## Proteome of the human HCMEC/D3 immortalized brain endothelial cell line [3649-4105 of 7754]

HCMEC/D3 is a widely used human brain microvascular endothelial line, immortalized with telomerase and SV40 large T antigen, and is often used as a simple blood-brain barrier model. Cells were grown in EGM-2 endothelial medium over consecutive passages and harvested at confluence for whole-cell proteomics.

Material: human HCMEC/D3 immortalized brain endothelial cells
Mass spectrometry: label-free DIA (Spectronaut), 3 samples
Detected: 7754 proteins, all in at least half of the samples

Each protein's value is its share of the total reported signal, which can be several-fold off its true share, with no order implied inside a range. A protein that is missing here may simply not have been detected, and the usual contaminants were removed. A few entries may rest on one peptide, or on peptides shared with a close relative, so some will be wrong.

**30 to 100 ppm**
ABHD4, (Lyso)-N-acylphosphatidylethanolamine lipase
ABI2, Abl interactor 2
ACP2, Lysosomal acid phosphatase
ACSS2, Acetyl-coenzyme A synthetase, cytoplasmic
AIFM2, Ferroptosis suppressor protein 1
ALDH6A1, Methylmalonate-semialdehyde/malonate-semialdehyde dehydrogenase [acylating], mitochondrial
APLP2, Amyloid beta precursor like protein 2
ARAP1, Arf-GAP with Rho-GAP domain, ANK repeat and PH domain-containing protein 1
ARFGEF1, Brefeldin A-inhibited guanine nucleotide-exchange protein 1
ARL6IP6, ADP-ribosylation factor-like protein 6-interacting protein 6
ASMTL, Probable bifunctional dTTP/UTP pyrophosphatase/methyltransferase protein
BDH2, Dehydrogenase/reductase SDR family member 6
BET1L, BET1-like protein
C11orf54, Ester hydrolase C11orf54
C1orf174, UPF0688 protein C1orf174
CAPN15, Calpain-15
CCDC59, Thyroid transcription factor 1-associated protein 26
CCN2, CCN family member 2
CEP290, Centrosomal protein of 290 kDa
CHID1, Chitinase domain-containing protein 1
CKAP2L, Cytoskeleton-associated protein 2-like
CKLF, Chemokine-like factor
COL4A2, Collagen alpha-2(IV) chain
COPS5, COP9 signalosome complex subunit 5
CRLF3, Cytokine receptor-like factor 3
CTNNBIP1, Beta-catenin-interacting protein 1
CTSA, Lysosomal protective protein
DERPC, Decreased expression in renal and prostate cancer protein
DGUOK, Deoxyguanosine kinase, mitochondrial
DNAAF5, Dynein axonemal assembly factor 5
ECH1, Delta(3,5)-Delta(2,4)-dienoyl-CoA isomerase, mitochondrial
EIF4EBP2, Eukaryotic translation initiation factor 4E-binding protein 2
EIPR1, EARP and GARP complex-interacting protein 1
EMC10, ER membrane protein complex subunit 10
EPPK1, Epiplakin
ERCC6, Chimeric ERCC6-PGBD3 protein
ERI3, ERI1 exoribonuclease 3
EXOC3, Exocyst complex component 3
EXOC8, Exocyst complex component 8
FADS1, Acyl-CoA (8-3)-desaturase
FAM120B, Constitutive coactivator of peroxisome proliferator-activated receptor gamma
FGF2, Fibroblast growth factor 2
FLCN, Folliculin
FNTB, Protein farnesyltransferase subunit beta
FUNDC2, FUN14 domain-containing protein 2
GOLGA1, Golgin subfamily A member 1
GOSR1, Golgi SNAP receptor complex member 1
GRIPAP1, GRIP1-associated protein 1
HEATR3, HEAT repeat-containing protein 3
HIBCH, 3-hydroxyisobutyryl-CoA hydrolase, mitochondrial
HLA-E, HLA class I histocompatibility antigen, alpha chain E
HSD17B11, Estradiol 17-beta-dehydrogenase 11
HSPBP1, Hsp70-binding protein 1
IPO8, Importin-8
ISCU, Iron-sulfur cluster assembly enzyme ISCU
KIAA2013, Uncharacterized protein KIAA2013
LAMA5, Laminin subunit alpha-5
LAMTOR4, Ragulator complex protein LAMTOR4
MAFG, Transcription factor MafG
MAP3K11, Mitogen-activated protein kinase kinase kinase 11
METTL16, RNA N(6)-adenosine-methyltransferase METTL16
MMAB, Corrinoid adenosyltransferase MMAB
MOSPD2, Motile sperm domain-containing protein 2
MRPL18, Large ribosomal subunit protein uL18m
MT-ND2, NADH-ubiquinone oxidoreductase chain 2
MTMR12, Myotubularin-related protein 12
MVB12A, Multivesicular body subunit 12A
NAA35, N-alpha-acetyltransferase 35, NatC auxiliary subunit
NCK2, Cytoplasmic protein NCK2
NOP10, H/ACA ribonucleoprotein complex subunit 3
ORC4, Origin recognition complex subunit 4
PDCD2, Programmed cell death protein 2
PDPK1, 3-phosphoinositide-dependent protein kinase 1
PEX13, Peroxisomal membrane protein PEX13
PHAX, Phosphorylated adapter RNA export protein
PHF12, PHD finger protein 12
PIK3C3, Phosphatidylinositol 3-kinase catalytic subunit type 3
PLEKHA5, Pleckstrin homology domain-containing family A member 5
POLD1, DNA polymerase delta catalytic subunit
POLD2, DNA polymerase delta subunit 2
POLG2, DNA polymerase subunit gamma-2
POLR1G, DNA-directed RNA polymerase I subunit RPA34
PRRC1, Protein PRRC1
PTDSS2, Phosphatidylserine synthase 2
PTRHD1, Putative peptidyl-tRNA hydrolase PTRHD1
PVR, Poliovirus receptor
PXDN, Peroxidasin homolog
RABIF, Guanine nucleotide exchange factor MSS4
RBPMS, RNA-binding protein with multiple splicing
RIPK1, Receptor-interacting serine/threonine-protein kinase 1
RPF2, Ribosome production factor 2 homolog
RUNX1, Runt-related transcription factor 1
SENP3, Sentrin-specific protease 3
SHOC2, Leucine-rich repeat protein SHOC-2
SHROOM2, Protein Shroom2
SLC38A1, Sodium-coupled neutral amino acid symporter 1
SMAP, Small acidic protein
STXBP3, Syntaxin-binding protein 3
SYNJ1, Synaptojanin-1
SYNPO, Synaptopodin
TAB2, TGF-beta-activated kinase 1 and MAP3K7-binding protein 2
TBC1D2, TBC1 domain family member 2A
THOC3, THO complex subunit 3
THOC6, THO complex subunit 6
TMEM192, Transmembrane protein 192
TNFAIP8L3, Tumor necrosis factor alpha-induced protein 8-like protein 3
TUBGCP4, Gamma-tubulin complex component 4
UBE4B, Ubiquitin conjugation factor E4 B
VPS37A, Vacuolar protein sorting-associated protein 37A
XPO4, Exportin-4
ZC3H11A, Zinc finger CCCH domain-containing protein 11A
ZFYVE16, Zinc finger FYVE domain-containing protein 16
ZNF148, Zinc finger protein 148

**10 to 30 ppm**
AARSD1, Alanyl-tRNA editing protein Aarsd1
ABHD17B, Alpha/beta hydrolase domain-containing protein 17B
ACOT13, Acyl-coenzyme A thioesterase 13
ADAM9, Disintegrin and metalloproteinase domain-containing protein 9
ADD1, Alpha-adducin
AGO2, Protein argonaute-2
AJUBA, LIM domain-containing protein ajuba
ALDH4A1, Delta-1-pyrroline-5-carboxylate dehydrogenase, mitochondrial
ALG8, Dolichyl pyrophosphate Glc1Man9GlcNAc2 alpha-1,3-glucosyltransferase
ALKBH4, Alpha-ketoglutarate-dependent dioxygenase alkB homolog 4
ANKRD13A, Ankyrin repeat domain-containing protein 13A
ANKZF1, tRNA endonuclease ANKZF1
APBB2, Amyloid beta precursor protein binding family B member 2
APOOL, MICOS complex subunit MIC27
AQR, RNA helicase aquarius
ARHGEF18, Rho guanine nucleotide exchange factor 18
ARHGEF7, Rho guanine nucleotide exchange factor 7
ARL8B, ADP-ribosylation factor-like protein 8B
ARRB2, Beta-arrestin-2
ATM, Serine-protein kinase ATM
ATP2C1, Calcium-transporting ATPase type 2C member 1
ATP8B1, Phospholipid-transporting ATPase IC
ATRIP, ATR-interacting protein
BAG5, BAG family molecular chaperone regulator 5
BCL2L1, Bcl-2-like protein 1
BCL7B, B-cell CLL/lymphoma 7 protein family member B
BCR, Breakpoint cluster region protein
BET1, BET1 homolog
BLOC1S1, Biogenesis of lysosome-related organelles complex 1 subunit 1
BMP2K, BMP-2-inducible protein kinase
BOD1, Biorientation of chromosomes in cell division protein 1
BPGM, Bisphosphoglycerate mutase
BTAF1, TATA-binding protein-associated factor 172
CALCOCO2, Calcium-binding and coiled-coil domain-containing protein 2
CAMK2A, Calcium/calmodulin-dependent protein kinase type II subunit alpha
CARD19, Caspase recruitment domain-containing protein 19
CBLL1, E3 ubiquitin-protein ligase Hakai
CCDC43, Coiled-coil domain-containing protein 43
CCDC9B, Coiled-coil domain-containing protein 9B
CCNY, Cyclin-Y
CCPG1, Cell cycle progression protein 1
CD109, CD109 antigen
CD46, Membrane cofactor protein
CDC20, Cell division cycle protein 20 homolog
CDC42EP2, Cdc42 effector protein 2
CDIPT, CDP-diacylglycerol--inositol 3-phosphatidyltransferase
CDK2AP1, Cyclin-dependent kinase 2-associated protein 1
CDK9, Cyclin-dependent kinase 9
CELF1, CUGBP Elav-like family member 1
CEP131, Centrosomal protein of 131 kDa
CEPT1, Choline/ethanolaminephosphotransferase 1
CERT1, Ceramide transfer protein
CHMP2B, Charged multivesicular body protein 2b
CLASP2, CLIP-associating protein 2
CLEC2B, C-type lectin domain family 2 member B
CMTM7, CKLF-like MARVEL transmembrane domain-containing protein 7
CRYZL1, Quinone oxidoreductase-like protein 1
CTU2, Cytoplasmic tRNA 2-thiolation protein 2
CYSTM1, Cysteine-rich and transmembrane domain-containing protein 1
DAB2, Disabled homolog 2
DAP, Death-associated protein 1
DAXX, Death domain-associated protein 6
DBT, Lipoamide acyltransferase component of branched-chain alpha-keto acid dehydrogenase complex, mitochondrial
DCAF8, DDB1- and CUL4-associated factor 8
DDX39A, ATP-dependent RNA helicase DDX39A
DDX54, ATP-dependent RNA helicase DDX54
DDX60, Probable ATP-dependent RNA helicase DDX60
DERA, Deoxyribose-phosphate aldolase
DERL2, Derlin-2
DGCR8, Microprocessor complex subunit DGCR8
DGKQ, Diacylglycerol kinase theta
DMXL2, DmX-like protein 2
DNAAF10, Dynein axonemal assembly factor 10
DNAH11, Dynein axonemal heavy chain 11
DNAJA4, DnaJ homolog subfamily A member 4
DNAJC1, DnaJ homolog subfamily C member 1
DNAJC11, DnaJ homolog subfamily C member 11
ECSIT, Evolutionarily conserved signaling intermediate in Toll pathway, mitochondrial
EDC3, Enhancer of mRNA-decapping protein 3
EFNB1, Ephrin-B1
EFR3A, Protein EFR3 homolog A
EGLN1, Egl nine homolog 1
EHMT1, Histone-lysine N-methyltransferase EHMT1
ELP3, Elongator complex protein 3
EMCN, Endomucin
EML3, Echinoderm microtubule-associated protein-like 3
ENPP2, Autotaxin
EP300, Histone acetyltransferase p300
EPM2AIP1, EPM2A-interacting protein 1
ERBIN, Erbin
ERCC6L, DNA excision repair protein ERCC-6-like
EXOC6B, Exocyst complex component 6B
FAM162A, Protein FAM162A
FAM210A, Protein FAM210A
FBXW11, F-box/WD repeat-containing protein 11
FMNL2, Formin-like protein 2
FNIP1, Folliculin-interacting protein 1
FOXO3, Forkhead box protein O3
FTL, Ferritin light chain
GAA, Lysosomal alpha-glucosidase
GATD3, Glutamine amidotransferase-like class 1 domain-containing protein 3, mitochondrial
GCFC2, Intron Large complex component GCFC2
GEMIN6, Gem-associated protein 6
GGCX, Vitamin K-dependent gamma-carboxylase
GINS1, DNA replication complex GINS protein PSF1
GLMP, Glycosylated lysosomal membrane protein
GMNN, Geminin
GOLM2, Protein GOLM2
GON7, EKC/KEOPS complex subunit GON7
GPAT4, Glycerol-3-phosphate acyltransferase 4
GPC1, Glypican-1
GPX4, Phospholipid hydroperoxide glutathione peroxidase GPX4
GRID2, Glutamate receptor ionotropic, delta-2
GRK2, Beta-adrenergic receptor kinase 1
GSK3A, Glycogen synthase kinase-3 alpha
GSKIP, GSK3B-interacting protein
GTF2H5, General transcription factor IIH subunit 5
GTF3C3, General transcription factor 3C polypeptide 3
HDHD2, Haloacid dehalogenase-like hydrolase domain-containing protein 2
HECTD3, E3 ubiquitin-protein ligase HECTD3
HIF1AN, Hypoxia-inducible factor 1-alpha inhibitor
HLA-H, Putative HLA class I histocompatibility antigen, alpha chain H
HSD17B7, 3-keto-steroid reductase/17-beta-hydroxysteroid dehydrogenase 7
IDH3G, Isocitrate dehydrogenase [NAD] subunit gamma, mitochondrial
IFNGR1, Interferon gamma receptor 1
IKBKE, Inhibitor of nuclear factor kappa-B kinase subunit epsilon
IL6ST, Interleukin-6 receptor subunit beta
ING1, Inhibitor of growth protein 1
INO80, Chromatin-remodeling ATPase INO80
INTS2, Integrator complex subunit 2
INTS6, Integrator complex subunit 6
IQGAP3, Ras GTPase-activating-like protein IQGAP3
IRF3, Interferon regulatory factor 3
ISG20, Interferon-stimulated gene 20 kDa protein
ITGA1, Integrin alpha-1
JAM3, Junctional adhesion molecule C
JCAD, Junctional cadherin 5-associated protein
KANK2, KN motif and ankyrin repeat domain-containing protein 2
KATNAL1, Katanin p60 ATPase-containing subunit A-like 1
KIF18B, Kinesin-like protein KIF18B
KIF1B, Kinesin-like protein KIF1B
KIN, DNA/RNA-binding protein KIN17
KRTCAP2, Dolichyl-diphosphooligosaccharide--protein glycosyltransferase subunit KCP2
L3HYPDH, Trans-3-hydroxy-L-proline dehydratase
LACTB2, Endoribonuclease LACTB2
LARS2, Leucine--tRNA ligase, mitochondrial
LDLRAP1, Low density lipoprotein receptor adapter protein 1
LIMK1, LIM domain kinase 1
LPCAT3, Lysophospholipid acyltransferase 5
LPXN, Leupaxin
LRCH1, Leucine-rich repeat and calponin homology domain-containing protein 1
LRCH3, DISP complex protein LRCH3
LRPAP1, Alpha-2-macroglobulin receptor-associated protein
MAP3K2, Mitogen-activated protein kinase kinase kinase 2
MAP3K20, Mitogen-activated protein kinase kinase kinase 20
MAPK8IP3, C-Jun-amino-terminal kinase-interacting protein 3
MED17, Mediator of RNA polymerase II transcription subunit 17
METTL26, Methyltransferase-like 26
MGAT2, Alpha-1,6-mannosyl-glycoprotein 2-beta-N-acetylglucosaminyltransferase
MIA3, Transport and Golgi organization protein 1 homolog
MICAL1, [F-actin]-monooxygenase MICAL1
MIPEP, Mitochondrial intermediate peptidase
MIX23, Protein MIX23
MME, Neprilysin
MORC3, MORC family CW-type zinc finger protein 3
MPDZ, Multiple PDZ domain protein
MPHOSPH10, U3 small nucleolar ribonucleoprotein protein MPP10
MPHOSPH8, M-phase phosphoprotein 8
MRPL10, Large ribosomal subunit protein uL10m
MRPL30, Large ribosomal subunit protein uL30m
MRPL40, Large ribosomal subunit protein mL40
MRPL48, Large ribosomal subunit protein mL48
MRPL55, Large ribosomal subunit protein mL55
MRPS10, Small ribosomal subunit protein uS10m
MRPS14, Small ribosomal subunit protein uS14m
MRPS24, Small ribosomal subunit protein uS3m
MRPS34, Small ribosomal subunit protein mS34
MRPS7, Small ribosomal subunit protein uS7m
MSH3, DNA mismatch repair protein Msh3
MSRB2, Methionine-R-sulfoxide reductase B2, mitochondrial
MZT1, Mitotic-spindle organizing protein 1
NAPRT, Nicotinate phosphoribosyltransferase
NBN, Nibrin
NCDN, Neurochondrin
NCOR1, Nuclear receptor corepressor 1
NDUFA11, NADH dehydrogenase [ubiquinone] 1 alpha subcomplex subunit 11
NDUFA6, NADH dehydrogenase [ubiquinone] 1 alpha subcomplex subunit 6
NDUFAF4, NADH dehydrogenase [ubiquinone] 1 alpha subcomplex assembly factor 4
NECTIN3, Nectin-3
NEDD1, Protein NEDD1
NEMF, Ribosome quality control complex subunit NEMF
NF2, Merlin
NGEF, Ephexin-1
NOC4L, Nucleolar complex protein 4 homolog
NOL11, Nucleolar protein 11
NOP53, Ribosome biogenesis protein NOP53
NSRP1, Nuclear speckle splicing regulatory protein 1
NT5C, 5'(3')-deoxyribonucleotidase, cytosolic type
NT5DC2, 5'-nucleotidase domain-containing protein 2
NUDT16L1, Tudor-interacting repair regulator protein
NUDT19, Acyl-coenzyme A diphosphatase NUDT19
NVL, Nuclear valosin-containing protein-like
OBI1, ORC ubiquitin ligase 1
ORMDL1, ORM1-like protein 1
PACC1, Proton-activated chloride channel
PARVB, Beta-parvin
PATL1, Protein PAT1 homolog 1
PBXIP1, Pre-B-cell leukemia transcription factor-interacting protein 1
PCNT, Pericentrin
PDCD1LG2, Programmed cell death 1 ligand 2
PDZD11, PDZ domain-containing protein 11
PEAR1, Platelet endothelial aggregation receptor 1
PEX19, Peroxisomal biogenesis factor 19
PHKB, Phosphorylase b kinase regulatory subunit beta
PI4KA, Phosphatidylinositol 4-kinase alpha
PIGS, GPI-anchor transamidase component PIGS
PLD3, 5'-3' exonuclease PLD3
PNKP, Bifunctional polynucleotide phosphatase/kinase
PNMA2, Paraneoplastic antigen Ma2
POGLUT3, Protein O-glucosyltransferase 3
POLD3, DNA polymerase delta subunit 3
POLDIP2, Polymerase delta-interacting protein 2
POLE4, DNA polymerase epsilon subunit 4
PPIC, Peptidyl-prolyl cis-trans isomerase C
PPP1R21, Protein phosphatase 1 regulatory subunit 21
PPP2R2D, Serine/threonine-protein phosphatase 2A 55 kDa regulatory subunit B delta isoform
PRCP, Lysosomal Pro-X carboxypeptidase
PRIM2, DNA primase large subunit
PRKAB1, 5'-AMP-activated protein kinase subunit beta-1
PRKAR1B, cAMP-dependent protein kinase type I-beta regulatory subunit
PRKAR2B, cAMP-dependent protein kinase type II-beta regulatory subunit
PRPF40B, Pre-mRNA-processing factor 40 homolog B
PRTFDC1, Phosphoribosyltransferase domain-containing protein 1
PRXL2A, Peroxiredoxin-like 2A
PTPN12, Tyrosine-protein phosphatase non-receptor type 12
PUDP, Pseudouridine-5'-phosphatase
PUS10, tRNA pseudouridine synthase Pus10
QRICH1, Transcriptional regulator QRICH1
R3HCC1, R3H and coiled-coil domain-containing protein 1
RAB34, Ras-related protein Rab-34, isoform NARR
RABEP1, Rab GTPase-binding effector protein 1
RABGEF1, Rab5 GDP/GTP exchange factor
RAC3, Ras-related C3 botulinum toxin substrate 3
RAD51, DNA repair protein RAD51 homolog 1
RANBP9, Ran-binding protein 9
RB1, Retinoblastoma-associated protein
RBM15B, Putative RNA-binding protein 15B
RBM45, RNA-binding protein 45
RBM7, RNA-binding protein 7
RDH14, Retinol dehydrogenase 14
RETSAT, All-trans-retinol 13,14-reductase
REXO4, RNA exonuclease 4
RGS19, Regulator of G-protein signaling 19
RHOB, Rho-related GTP-binding protein RhoB
RICTOR, Rapamycin-insensitive companion of mTOR
RIOX2, Ribosomal oxygenase 2
RNF2, E3 ubiquitin-protein ligase RING2
RNF214, RING finger protein 214
RNF25, E3 ubiquitin-protein ligase RNF25
RPAIN, RPA-interacting protein
RPIA, Ribose-5-phosphate isomerase
RPP30, Ribonuclease P protein subunit p30
RPP40, Ribonuclease P protein subunit p40
RPS6KA4, Ribosomal protein S6 kinase alpha-4
RRAGC, Ras-related GTP-binding protein C
RTCA, RNA 3'-terminal phosphate cyclase
RTF2, Replication termination factor 2
SARS2, Serine--tRNA ligase, mitochondrial
SELENOT, Thioredoxin reductase-like selenoprotein T
SERF2, Small EDRK-rich factor 2
SGPL1, Sphingosine-1-phosphate lyase 1
SH3PXD2B, SH3 and PX domain-containing protein 2B
SLBP, Histone RNA hairpin-binding protein
SLC1A5, Neutral amino acid transporter B(0)
SLC30A9, Proton-coupled zinc antiporter SLC30A9, mitochondrial
SLC35A4, SLC35A4 upstream open reading frame protein
SLC38A2, Sodium-coupled neutral amino acid symporter 2
SLC39A1, Zinc transporter ZIP1
SLC9A6, Sodium/hydrogen exchanger 6
SLX9, Ribosome biogenesis protein SLX9 homolog
SMAD3, Mothers against decapentaplegic homolog 3
SMARCD1, SWI/SNF-related matrix-associated actin-dependent regulator of chromatin subfamily D member 1
SMCHD1, Structural maintenance of chromosomes flexible hinge domain-containing protein 1
SMN1, Survival motor neuron protein
SNX7, Sorting nexin-7
SNX8, Sorting nexin-8
STAG1, Cohesin subunit SA-1
STAT2, Signal transducer and activator of transcription 2
STK39, STE20/SPS1-related proline-alanine-rich protein kinase
STX2, Syntaxin-2
SUGP1, SURP and G-patch domain-containing protein 1
SUPT4H1, Transcription elongation factor SPT4
SYNC, Syncoilin
SYS1, Protein SYS1 homolog
TBC1D9B, TBC1 domain family member 9B
TCF12, Transcription factor 12
THADA, tRNA (32-2'-O)-methyltransferase regulator THADA
TIMM10, Mitochondrial import inner membrane translocase subunit Tim10
TIMM17B, Mitochondrial import inner membrane translocase subunit Tim17-B
TIMM9, Mitochondrial import inner membrane translocase subunit Tim9
TIMMDC1, Complex I assembly factor TIMMDC1, mitochondrial
TM9SF1, Transmembrane 9 superfamily member 1
TMEM11, Transmembrane protein 11, mitochondrial
TMEM273, Transmembrane protein 273
TMOD2, Tropomodulin-2
TNFRSF12A, Tumor necrosis factor receptor superfamily member 12A
TNS1, Tensin-1
TOX4, TOX high mobility group box family member 4
TRIP4, Activating signal cointegrator 1
TRMT1L, tRNA (guanine(27)-N(2))-dimethyltransferase
TSC22D1, TSC22 domain family protein 1
TSC22D4, TSC22 domain family protein 4
TSSC4, U5 small nuclear ribonucleoprotein TSSC4
TTC9C, Tetratricopeptide repeat protein 9C
TTN, Titin
UAP1L1, UDP-N-acetylhexosamine pyrophosphorylase-like protein 1
UBE2S, Ubiquitin-conjugating enzyme E2 S
UBL7, Ubiquitin-like protein 7
UEVLD, Ubiquitin-conjugating enzyme E2 variant 3
UQCR10, Cytochrome b-c1 complex subunit 9
USP1, Ubiquitin carboxyl-terminal hydrolase 1
USP19, Ubiquitin carboxyl-terminal hydrolase 19
USP48, Ubiquitin carboxyl-terminal hydrolase 48
USP9Y, Ubiquitin carboxyl-terminal hydrolase 9Y
UTP14A, U3 small nucleolar RNA-associated protein 14 homolog A
UTP6, U3 small nucleolar RNA-associated protein 6 homolog
VAMP5, Vesicle-associated membrane protein 5
VAMP8, Vesicle-associated membrane protein 8
VASP, Vasodilator-stimulated phosphoprotein
VIPAS39, Spermatogenesis-defective protein 39 homolog
VPS25, Vacuolar protein-sorting-associated protein 25
VPS36, Vacuolar protein-sorting-associated protein 36
VPS51, Vacuolar protein sorting-associated protein 51 homolog
VWA5A, von Willebrand factor A domain-containing protein 5A
WAPL, Wings apart-like protein homolog
WASH6P, WAS protein family homolog 6
WDR26, WD repeat-containing protein 26
WDR48, WD repeat-containing protein 48
WDR55, WD repeat-containing protein 55
WDR70, WD repeat-containing protein 70
ZCCHC17, Zinc finger CCHC domain-containing protein 17
ZDHHC13, Palmitoyltransferase ZDHHC13
ZNF593, Zinc finger protein 593
ZRSR2, U2 small nuclear ribonucleoprotein auxiliary factor 35 kDa subunit-related protein 2